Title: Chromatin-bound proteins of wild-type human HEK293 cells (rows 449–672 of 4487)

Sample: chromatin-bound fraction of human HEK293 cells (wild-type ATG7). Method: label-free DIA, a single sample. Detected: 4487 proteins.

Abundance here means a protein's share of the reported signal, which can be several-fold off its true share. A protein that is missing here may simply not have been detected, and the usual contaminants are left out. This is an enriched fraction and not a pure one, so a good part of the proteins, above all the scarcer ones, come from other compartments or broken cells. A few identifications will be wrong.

Annexin A6 (ANXA6): 0.036%, usual location: cytoplasm and melanosome; Cytoskeleton-associated protein 2 (CKAP2): 0.036%, usual location: cytoplasm and cytoskeleton; Probable ATP-dependent RNA helicase DDX56 (DDX56): 0.036%, usual location: nucleus and nucleolus; Replication factor C subunit 2 (RFC2): 0.035%, usual location: nucleus; Prohibitin 1 (PHB1): 0.035%, usual location: mitochondrion and nucleus; Pre-mRNA-splicing factor RBM22 (RBM22): 0.035%, usual location: nucleus and cytoplasm; ATP synthase F(1) complex subunit alpha, mitochondrial (ATP5F1A): 0.035%, usual location: mitochondrion and cell membrane; WW domain-binding protein 11 (WBP11): 0.035%, usual location: nucleus and cytoplasm; Ribosome biogenesis regulatory protein homolog (RRS1): 0.035%, usual location: nucleus and nucleolus; Protein arginine N-methyltransferase 1 (PRMT1): 0.035%, usual location: nucleus and nucleoplasm; RNA-splicing ligase RtcB homolog (RTCB): 0.035%, usual location: nucleus and cytoplasm; Small nuclear ribonucleoprotein Sm D1 (SNRPD1): 0.035%, usual location: cytoplasm and cytosol; ATP-dependent RNA helicase DHX8 (DHX8): 0.035%, usual location: nucleus; Kinectin (KTN1): 0.035%, usual location: endoplasmic reticulum; Histone-lysine N-methyltransferase EHMT2 (EHMT2): 0.035%, usual location: nucleus and chromosome; Coilin (COIL): 0.035%, usual location: nucleus and cajal body; Ribosomal protein uL30-like (RPL7L1): 0.034%; Sister chromatid cohesion protein PDS5 homolog B (PDS5B): 0.034%, usual location: nucleus; Replication factor C subunit 5 (RFC5): 0.034%, usual location: nucleus; Splicing factor 3B subunit 6 (SF3B6): 0.034%, usual location: nucleus; ATP-dependent RNA helicase DDX42 (DDX42): 0.034%, usual location: cytoplasm and nucleus; DNA-directed RNA polymerases I and III subunit RPAC1 (POLR1C): 0.034%, usual location: nucleus and nucleolus; Peptidyl-prolyl cis-trans isomerase H (PPIH): 0.034%, usual location: nucleus and cytoplasm; ATP-dependent RNA helicase DDX50 (DDX50): 0.034%, usual location: nucleus and nucleolus.
Helicase SRCAP (SRCAP): 0.034%, usual location: nucleus; Probable RNA-binding protein 19 (RBM19): 0.034%, usual location: nucleus and nucleolus; Protein virilizer homolog (VIRMA): 0.034%, usual location: nucleus and nucleoplasm; TP53-binding protein 1 (TP53BP1): 0.033%, usual location: nucleus and chromosome; General transcription factor 3C polypeptide 3 (GTF3C3): 0.033%, usual location: nucleus; Thioredoxin-like protein 4A (TXNL4A): 0.033%, usual location: nucleus; PHD finger protein 6 (PHF6): 0.033%, usual location: nucleus and nucleolus; Casein kinase II subunit alpha (CSNK2A1): 0.033%, usual location: nucleus; Small ribosomal subunit protein uS5 (RPS2): 0.033%, usual location: cytoplasm and nucleus; Nucleoporin Nup43 (NUP43): 0.033%, usual location: chromosome and centromere; Heat shock protein HSP 90-alpha (HSP90AA1): 0.033%, usual location: nucleus and cytoplasm; Pre-mRNA 3'-end-processing factor FIP1 (FIP1L1): 0.033%, usual location: nucleus; Dolichyl-diphosphooligosaccharide--protein glycosyltransferase subunit 1 (RPN1): 0.033%, usual location: endoplasmic reticulum and melanosome; Crooked neck-like protein 1 (CRNKL1): 0.033%, usual location: nucleus; Cold-inducible RNA-binding protein (CIRBP): 0.033%, usual location: nucleus and nucleoplasm; Nipped-B-like protein (NIPBL): 0.033%, usual location: nucleus and chromosome; Kinesin-like protein KIF20B (KIF20B): 0.033%, usual location: nucleus and cytoplasm; Cleavage stimulation factor subunit 3 (CSTF3): 0.033%, usual location: nucleus; CD2 antigen cytoplasmic tail-binding protein 2 (CD2BP2): 0.032%, usual location: cytoplasm and nucleus; Large ribosomal subunit protein uL22 (RPL17): 0.032%, usual location: cytoplasm; Pre-mRNA-splicing regulator WTAP (WTAP): 0.032%, usual location: nucleus and nucleoplasm; Calmodulin-1 (CALM1): 0.032%, usual location: cytoplasm and cytoskeleton; Calmodulin-3 (CALM3): 0.032%, usual location: cytoplasm and cytoskeleton; Calmodulin-2 (CALM2): 0.032%, usual location: cytoplasm and cytoskeleton.
Guanine nucleotide-binding protein subunit alpha-13 (GNA13): 0.032%, usual location: cell membrane and melanosome; Alpha-actinin-4 (ACTN4): 0.032%, usual location: nucleus and cytoplasm; Epiplakin (EPPK1): 0.032%, usual location: cytoplasm and cytoskeleton; Chromodomain-helicase-DNA-binding protein 7 (CHD7): 0.032%, usual location: nucleus and nucleolus; Cell division cycle and apoptosis regulator protein 1 (CCAR1): 0.032%, usual location: cytoplasm and perinuclear region; DNA-directed RNA polymerase II subunit RPB7 (POLR2G): 0.032%, usual location: nucleus; Small ribosomal subunit protein uS17 (RPS11): 0.032%, usual location: cytoplasm and nucleus; U3 small nucleolar RNA-associated protein 6 homolog (UTP6): 0.032%, usual location: nucleus and nucleolus; H/ACA ribonucleoprotein complex subunit 2 (NHP2): 0.032%, usual location: nucleus and nucleolus; Small ribosomal subunit protein uS8 (RPS15A): 0.031%, usual location: cytoplasm and nucleus; DNA-directed RNA polymerase I subunit RPA34 (POLR1G): 0.031%, usual location: nucleus and nucleolus; Pre-mRNA-splicing factor ATP-dependent RNA helicase DHX16 (DHX16): 0.031%, usual location: nucleus and nucleoplasm; Lysine-specific demethylase 2A (KDM2A): 0.031%, usual location: nucleus and nucleoplasm; Dolichyl-diphosphooligosaccharide--protein glycosyltransferase subunit 2 (RPN2): 0.031%, usual location: endoplasmic reticulum; RPA-related protein RADX (RADX): 0.031%, usual location: chromosome; Protein scribble homolog (SCRIB): 0.031%, usual location: cell membrane and cell junction; Serine/threonine-protein phosphatase PGAM5, mitochondrial (PGAM5): 0.03%, usual location: mitochondrion; Pumilio homolog 3 (PUM3): 0.03%, usual location: nucleus and nucleolus; Nucleolar GTP-binding protein 2 (GNL2): 0.03%, usual location: nucleus and nucleolus; Zinc finger MYM-type protein 2 (ZMYM2): 0.03%, usual location: nucleus; Serine/threonine-protein kinase VRK1 (VRK1): 0.03%, usual location: nucleus and cytoplasm; Protein Red (IK): 0.03%, usual location: nucleus and nucleoplasm; Nucleolar protein 10 (NOL10): 0.03%, usual location: nucleus and nucleolus; DNA-directed RNA polymerases I, II, and III subunit RPABC1 (POLR2E): 0.03%, usual location: nucleus and nucleolus.
Zinc finger CCCH domain-containing protein 11A (ZC3H11A): 0.03%, usual location: nucleus; Nucleoporin SEH1 (SEH1L): 0.03%, usual location: chromosome and centromere; Kinesin-like protein KIF23 (KIF23): 0.03%, usual location: nucleus and cytoplasm; Metastasis-associated protein MTA2 (MTA2): 0.03%, usual location: nucleus; Histone-lysine N-methyltransferase 2A (KMT2A): 0.029%, usual location: nucleus; Histone deacetylase 1 (HDAC1): 0.029%, usual location: nucleus; Nuclear pore complex protein Nup50 (NUP50): 0.029%, usual location: nucleus and nuclear pore complex; Ribonucleoprotein PTB-binding 1 (RAVER1): 0.029%, usual location: nucleus and cytoplasm; Small ribosomal subunit protein eS17 (RPS17): 0.029%, usual location: cytoplasm and nucleus; Serine/threonine-protein phosphatase PP1-alpha catalytic subunit (PPP1CA): 0.029%, usual location: cytoplasm and nucleus; Nuclear pore complex protein Nup85 (NUP85): 0.029%, usual location: nucleus and nuclear pore complex; Trifunctional enzyme subunit beta, mitochondrial (HADHB): 0.029%, usual location: mitochondrion and endoplasmic reticulum; Desmoglein-2 (DSG2): 0.029%, usual location: cell membrane and cell junction; PHD finger protein 3 (PHF3): 0.029%; Polyadenylate-binding protein 1 (PABPC1): 0.029%, usual location: cytoplasm and stress granule; Protein dpy-30 homolog (DPY30): 0.029%, usual location: nucleus and Golgi; SWI/SNF complex subunit SMARCC1 (SMARCC1): 0.029%, usual location: nucleus and cytoplasm; Non-selective voltage-gated ion channel VDAC3 (VDAC3): 0.028%, usual location: mitochondrion and membrane; Protein RCC2 (RCC2): 0.028%, usual location: nucleus and nucleolus; Large ribosomal subunit protein eL32 (RPL32): 0.028%, usual location: cytoplasm; SWI/SNF-related matrix-associated actin-dependent regulator of chromatin subfamily D member 2 (SMARCD2): 0.028%, usual location: nucleus; RNA polymerase-associated protein CTR9 homolog (CTR9): 0.028%, usual location: nucleus; Serine/arginine repetitive matrix protein 1 (SRRM1): 0.028%, usual location: nucleus; ATP-dependent RNA helicase DDX51 (DDX51): 0.028%, usual location: nucleus and nucleolus.
ATP-dependent RNA helicase DDX24 (DDX24): 0.028%, usual location: cytoplasm and nucleus; Nuclear cap-binding protein subunit 3 (NCBP3): 0.027%, usual location: nucleus and cytoplasm; Fanconi anemia group I protein (FANCI): 0.027%, usual location: nucleus and cytoplasm; DNA-directed RNA polymerase I subunit RPA49 (POLR1E): 0.027%, usual location: nucleus and nucleolus; Integrator complex subunit 3 (INTS3): 0.027%, usual location: nucleus and cytoplasm; Aladin (AAAS): 0.027%, usual location: nucleus and nuclear pore complex; U2 small nuclear ribonucleoprotein B'' (SNRPB2): 0.027%, usual location: nucleus; Sarcoplasmic/endoplasmic reticulum calcium ATPase 2 (ATP2A2): 0.027%, usual location: endoplasmic reticulum and sarcoplasmic reticulum membrane; Filamin-B (FLNB): 0.027%, usual location: cytoplasm and cell cortex; Stress-70 protein, mitochondrial (HSPA9): 0.027%, usual location: mitochondrion and nucleus; T-complex protein 1 subunit theta (CCT8): 0.027%, usual location: cytoplasm and cytoskeleton; SWI/SNF-related matrix-associated actin-dependent regulator of chromatin subfamily E member 1 (SMARCE1): 0.027%, usual location: nucleus; Polypyrimidine tract-binding protein 2 (PTBP2): 0.027%, usual location: nucleus; Dolichyl-diphosphooligosaccharide--protein glycosyltransferase 48 kDa subunit (DDOST): 0.027%, usual location: endoplasmic reticulum; Bystin (BYSL): 0.027%, usual location: cytoplasm and nucleus; MKI67 FHA domain-interacting nucleolar phosphoprotein (NIFK): 0.027%, usual location: nucleus and nucleolus; Cell division cycle protein 16 homolog (CDC16): 0.027%, usual location: cytoplasm and cytoskeleton; Histone-lysine N-methyltransferase NSD2 (NSD2): 0.027%, usual location: nucleus and chromosome; Elongation factor 1-delta (EEF1D): 0.027%, usual location: nucleus; Protein regulator of cytokinesis 1 (PRC1): 0.026%, usual location: nucleus and cytoplasm; U3 small nucleolar RNA-associated protein 25 homolog (UTP25): 0.026%, usual location: nucleus and nucleolus; LIM domain and actin-binding protein 1 (LIMA1): 0.026%, usual location: cytoplasm and cell junction; Inner nuclear membrane protein Man1 (LEMD3): 0.026%, usual location: nucleus; Polynucleotide 5'-hydroxyl-kinase NOL9 (NOL9): 0.026%, usual location: nucleus and nucleolus.
Nucleolar protein 6 (NOL6): 0.026%, usual location: nucleus and nucleolus; Polymerase delta-interacting protein 3 (POLDIP3): 0.026%, usual location: nucleus and cytoplasm; RNA-binding protein 34 (RBM34): 0.026%, usual location: nucleus and nucleolus; Replication protein A 70 kDa DNA-binding subunit (RPA1): 0.026%, usual location: nucleus and pml body; RRP12-like protein (RRP12): 0.026%, usual location: nucleus and nucleolus; Cell division cycle protein 23 homolog (CDC23): 0.026%; Cyclin-dependent kinase 1 (CDK1): 0.026%, usual location: nucleus and cytoplasm; Nibrin (NBN): 0.026%, usual location: nucleus and chromosome; Serine/arginine-rich splicing factor 5 (SRSF5): 0.026%, usual location: nucleus; WD repeat-containing protein 74 (WDR74): 0.026%, usual location: nucleus and nucleolus; Catenin delta-1 (CTNND1): 0.026%, usual location: cell junction and adherens junction; Translocon-associated protein subunit delta (SSR4): 0.026%, usual location: endoplasmic reticulum; N-acylneuraminate cytidylyltransferase (CMAS): 0.025%, usual location: nucleus; Large ribosomal subunit protein eL36 (RPL36): 0.025%, usual location: cytoplasm and cytosol; Beta-catenin-like protein 1 (CTNNBL1): 0.025%, usual location: nucleus and cytoplasm; DNA-directed RNA polymerases I, II, and III subunit RPABC3 (POLR2H): 0.025%, usual location: nucleus and nucleolus; Transcription factor 20 (TCF20): 0.025%, usual location: nucleus; Exosome complex component RRP45 (EXOSC9): 0.025%, usual location: cytoplasm and nucleus; Prohibitin-2 (PHB2): 0.025%, usual location: mitochondrion and cytoplasm; Cytochrome c oxidase subunit 5B, mitochondrial (COX5B): 0.025%, usual location: mitochondrion; Nuclear pore complex protein Nup88 (NUP88): 0.025%, usual location: nucleus and nuclear pore complex; Pre-mRNA-splicing factor 38A (PRPF38A): 0.025%, usual location: nucleus; Replication factor C subunit 1 (RFC1): 0.025%, usual location: nucleus; Chromobox protein homolog 1 (CBX1): 0.025%, usual location: nucleus.
Structural maintenance of chromosomes protein 2 (SMC2): 0.025%, usual location: nucleus and cytoplasm; Cell growth-regulating nucleolar protein (LYAR): 0.025%, usual location: nucleus and nucleolus; Peripheral plasma membrane protein CASK (CASK): 0.025%, usual location: nucleus and cytoplasm; Large ribosomal subunit protein eL15 (RPL15): 0.025%, usual location: cytoplasm; KH domain-containing RNA-binding protein QKI (QKI): 0.025%, usual location: nucleus and cytoplasm; Actin-related protein 3 (ACTR3): 0.025%, usual location: cytoplasm and cytoskeleton; Remodeling and spacing factor 1 (RSF1): 0.025%, usual location: nucleus; Microtubule-actin cross-linking factor 1, isoforms 1/2/3/4/5 (MACF1): 0.025%, usual location: cytoplasm and cytoskeleton; Alpha-internexin (INA): 0.025%; Guanine nucleotide-binding protein G(s) subunit alpha isoforms short (GNAS): 0.024%, usual location: cell membrane; E1A-binding protein p400 (EP400): 0.024%, usual location: nucleus; Bromodomain-containing protein 4 (BRD4): 0.024%, usual location: nucleus and chromosome; Notchless protein homolog 1 (NLE1): 0.024%, usual location: nucleus and nucleolus; Catenin alpha-1 (CTNNA1): 0.024%, usual location: cytoplasm and cytoskeleton; Cytokine-like nuclear factor N-PAC (GLYR1): 0.024%, usual location: nucleus and chromosome; Pleiotropic regulator 1 (PLRG1): 0.024%, usual location: nucleus; MAX gene-associated protein (MGA): 0.024%, usual location: nucleus; Splicing factor 3B subunit 4 (SF3B4): 0.024%, usual location: nucleus; ATPase family AAA domain-containing protein 5 (ATAD5): 0.024%, usual location: nucleus; ATP-dependent RNA helicase DHX30 (DHX30): 0.024%, usual location: cytoplasm and mitochondrion; Emerin (EMD): 0.024%, usual location: nucleus; B-cell CLL/lymphoma 7 protein family member C (BCL7C): 0.024%; Polycomb protein EED (EED): 0.024%, usual location: nucleus and chromosome; Cell division cycle protein 27 homolog (CDC27): 0.024%, usual location: nucleus and cytoplasm.
Periodic tryptophan protein 1 homolog (PWP1): 0.024%, usual location: nucleus and nucleolus; Actin-related protein 2 (ACTR2): 0.024%, usual location: cytoplasm and cytoskeleton; Myosin-10 (MYH10): 0.024%, usual location: cell projection and lamellipodium; High mobility group protein HMG-I/HMG-Y (HMGA1): 0.024%, usual location: nucleus and chromosome; RNA-binding protein 39 (RBM39): 0.024%, usual location: nucleus; Zinc finger MYM-type protein 3 (ZMYM3): 0.024%, usual location: nucleus; Rac GTPase-activating protein 1 (RACGAP1): 0.024%, usual location: nucleus and cytoplasm; PAX3- and PAX7-binding protein 1 (PAXBP1): 0.024%, usual location: nucleus; Cytochrome c oxidase subunit 2 (MT-CO2): 0.024%, usual location: mitochondrion; Small ribosomal subunit protein eS21 (RPS21): 0.023%, usual location: cytoplasm and cytosol; Ribonucleases P/MRP protein subunit POP1 (POP1): 0.023%, usual location: nucleus and nucleolus; Small ribosomal subunit protein eS6 (RPS6): 0.023%, usual location: cytoplasm and nucleus; C-terminal-binding protein 2 (CTBP2): 0.023%, usual location: nucleus and synapse; Flap endonuclease 1 (FEN1): 0.023%, usual location: nucleus and nucleolus; Probable ATP-dependent RNA helicase DDX49 (DDX49): 0.023%, usual location: nucleus and nucleolus; Valine--tRNA ligase (VARS1): 0.023%; Cleavage stimulation factor subunit 1 (CSTF1): 0.023%, usual location: nucleus; Transcription intermediary factor 1-alpha (TRIM24): 0.023%, usual location: nucleus and cytoplasm; SWI/SNF-related matrix-associated actin-dependent regulator of chromatin subfamily A member 2 (SMARCA2): 0.023%, usual location: nucleus; AT-rich interactive domain-containing protein 2 (ARID2): 0.023%, usual location: nucleus; Nuclear inhibitor of protein phosphatase 1 (PPP1R8): 0.023%, usual location: nucleus and cytoplasm; Eukaryotic translation initiation factor 3 subunit B (EIF3B): 0.023%, usual location: cytoplasm and stress granule; Heterogeneous nuclear ribonucleoprotein A/B (HNRNPAB): 0.023%, usual location: nucleus and cytoplasm; Sodium/potassium-transporting ATPase subunit alpha-1 (ATP1A1): 0.022%, usual location: cell membrane and basolateral cell membrane.
Eukaryotic translation initiation factor 2 subunit 3 (EIF2S3): 0.022%, usual location: cytoplasm and cytosol; Chromatin assembly factor 1 subunit A (CHAF1A): 0.022%, usual location: nucleus; Protein MAK16 homolog (MAK16): 0.022%, usual location: nucleus and nucleolus; Large ribosomal subunit protein eL38 (RPL38): 0.022%, usual location: cytoplasm; Lysine-specific demethylase 5A (KDM5A): 0.022%, usual location: nucleus and nucleolus; Structural maintenance of chromosomes protein 5 (SMC5): 0.022%, usual location: nucleus and chromosome; Peptidyl-prolyl cis-trans isomerase G (PPIG): 0.022%, usual location: nucleus; Band 4.1-like protein 2 (EPB41L2): 0.022%, usual location: cytoplasm and cytoskeleton; Zinc finger protein ubi-d4 (DPF2): 0.022%, usual location: nucleus and cytoplasm; Calcium homeostasis endoplasmic reticulum protein (CHERP): 0.022%, usual location: cytoplasm and perinuclear region; Small ubiquitin-related modifier 1 (SUMO1): 0.022%, usual location: nucleus and cytoplasm; Nucleolar pre-ribosomal-associated protein 1 (URB1): 0.022%, usual location: nucleus and nucleolus; Paraspeckle component 1 (PSPC1): 0.022%, usual location: nucleus and nucleolus; Activator of basal transcription 1 (ABT1): 0.022%, usual location: nucleus and nucleolus; U3 small nucleolar RNA-associated protein NOL7 (NOL7): 0.022%, usual location: nucleus and nucleolus; General transcription factor 3C polypeptide 2 (GTF3C2): 0.022%, usual location: nucleus; mRNA export factor RAE1 (RAE1): 0.021%, usual location: cytoplasm and nucleus; Protein Wiz (WIZ): 0.021%, usual location: nucleus; U3 small nucleolar RNA-interacting protein 2 (RRP9): 0.021%, usual location: nucleus and nucleolus; U6 snRNA-associated Sm-like protein LSm2 (LSM2): 0.021%, usual location: nucleus; Histone-lysine N-methyltransferase NSD3 (NSD3): 0.021%, usual location: nucleus and chromosome; Small nuclear ribonucleoprotein F (SNRPF): 0.021%, usual location: cytoplasm and cytosol; Set1/Ash2 histone methyltransferase complex subunit ASH2 (ASH2L): 0.021%, usual location: nucleus; RNA-binding protein 27 (RBM27): 0.021%, usual location: cytoplasm and nucleus.
Zinc finger CCCH domain-containing protein 14 (ZC3H14): 0.021%, usual location: nucleus and cytoplasm; p21-activated protein kinase-interacting protein 1 (PAK1IP1): 0.021%, usual location: nucleus and nucleolus; BCL-6 corepressor (BCOR): 0.021%, usual location: nucleus; Large ribosomal subunit protein uL16 (RPL10): 0.021%, usual location: cytoplasm; Insulin-like growth factor 2 mRNA-binding protein 1 (IGF2BP1): 0.021%, usual location: nucleus and cytoplasm; Nucleoporin Nup37 (NUP37): 0.021%, usual location: chromosome and centromere; S1 RNA-binding domain-containing protein 1 (SRBD1): 0.021%; Kinesin-like protein KIF20A (KIF20A): 0.021%, usual location: Golgi and cytoplasm.